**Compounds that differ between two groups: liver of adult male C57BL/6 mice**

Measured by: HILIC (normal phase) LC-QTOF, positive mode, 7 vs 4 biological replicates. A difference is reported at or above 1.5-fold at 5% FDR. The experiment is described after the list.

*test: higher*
- Hydroxyadipic acid  11-fold, 7/7 agree
- Erythritol  9.4-fold, 7/7 agree
- Ascorbic acid  5.7-fold, 7/7 agree
- Fructose 1,6-bisphosphate  3.9-fold, 7/7 agree
- Lanthionine  3.9-fold, 6/6 agree
- HMG-CoA  3.8-fold, 7/7 agree
- Anserine  3.6-fold, 7/7 agree
- 3-Hydroxybutyrylcarnitine  3.3-fold, 7/7 agree
- S-Adenosylmethionine  3.1-fold, 7/7 agree
- Dopamine  2.9-fold, 7/7 agree
- 5-Aminoimidazole ribonucleotide  2.8-fold, 7/7 agree
- Xanthine  2.5-fold, 6/7 agree
- Neopterin  2.3-fold, 7/7 agree
- Alanine  1.8-fold, 7/7 agree
- Glutamine  1.6-fold, 7/7 agree
- CDP-ethanolamine  1.6-fold, 7/7 agree
- Inosine  1.5-fold, 7/7 agree
- 4-Oxoproline  1.5-fold, 7/7 agree

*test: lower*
- Propionylcholine  3.4-fold, 6/7 agree
- 2,3-Dinor-thromboxane B2  3.3-fold, 7/7 agree
- Thiamine monophosphate  3.1-fold, 6/7 agree
- N-Acetylornithine  2.5-fold, 6/7 agree
- N-Acetylserotonin  2.5-fold, 7/7 agree
- Ferulic acid  2.5-fold, 7/7 agree
- 5-Aminovaleric acid  2.4-fold, 7/7 agree
- all-trans-Retinal  2.3-fold, 7/7 agree
- LPC 15:0  2.3-fold, 7/7 agree
- Levodopa  2.3-fold, 6/6 agree
- NADPH  2.1-fold, 6/6 agree
- LPC 20:5  2.1-fold, 7/7 agree
- Indole-3-acetic acid  2-fold, 7/7 agree
- Kynurenine  2-fold, 6/7 agree
- Taurolithocholic acid  1.9-fold, 7/7 agree
- LPE 20:3  1.9-fold, 7/7 agree
- Cytidine  1.9-fold, 7/7 agree
- LPE 18:2  1.7-fold, 7/7 agree
- LPC 16:0  1.7-fold, 7/7 agree
- beta-Alanine  1.6-fold, 7/7 agree
- Protoporphyrin  1.5-fold, 7/7 agree

What differed: high-fat diet vs chow diet. Male C57BL/6 mice were fed either a 60%-fat diet or standard chow for four months, with 0.2% DMSO in the drinking water for the last two. This is a common model of diet-induced obesity and non-alcoholic fatty liver disease. Livers were taken after an overnight fast, and polar metabolites were measured by hydrophilic-interaction LC-QTOF in positive ion mode.

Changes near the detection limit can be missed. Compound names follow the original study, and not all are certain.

3-Hydroxybutyrylcarnitine and HMG-CoA rise in the high-fat livers, as expected when fat oxidation and ketogenesis increase, and fructose 1,6-bisphosphate is also higher. Ferulic acid and all-trans-retinal are lower. Chow is a grain-based diet whereas the high-fat diet is purified, so plant-derived compounds such as ferulic acid also reflect differences in diet composition, not only fat content.